**Rattus norvegicus Orc5 Origin recognition complex subunit 5**

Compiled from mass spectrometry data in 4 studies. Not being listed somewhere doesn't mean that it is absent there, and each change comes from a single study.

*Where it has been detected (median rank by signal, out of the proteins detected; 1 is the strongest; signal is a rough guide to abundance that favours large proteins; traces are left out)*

cultured neuronal cells  no. 2400 of 6300 (1 study)
INS-1E cells  no. 3200 of 10000 (1 study)
heart primordium  no. 3200 of 7200 (1 study)
R28 cells  no. 2700 of 4200 (1 study)
primitive heart tube  no. 3800 of 7100 (1 study)

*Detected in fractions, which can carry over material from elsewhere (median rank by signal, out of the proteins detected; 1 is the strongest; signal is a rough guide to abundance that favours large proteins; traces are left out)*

INS-1E cells, nucleus  no. 1100 of 9300 (1 study)
INS-1E cells, membranes  no. 1900 of 9300 (1 study)

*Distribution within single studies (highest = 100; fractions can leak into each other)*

fractions of INS-1E cells: nucleus 100, membranes 32, whole 18, cytoplasm 4

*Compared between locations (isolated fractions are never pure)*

cytoplasm vs total lysate — Rattus norvegicus INS-1E cells — 5.6x lower (n=3)
nucleus vs total lysate — Rattus norvegicus INS-1E cells — 5.3x higher (n=3)